**Sus scrofa DENN domain containing 3 (DENND3)**

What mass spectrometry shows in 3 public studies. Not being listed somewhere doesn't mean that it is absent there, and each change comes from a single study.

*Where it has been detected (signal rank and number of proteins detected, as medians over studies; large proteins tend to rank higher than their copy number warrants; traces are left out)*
• lung: rank 2200 of 4600 (1 study)
• lung: rank 3900 of 6100 (1 study)
• pancreatic ductal organoids: rank 5700 of 8300 (1 study)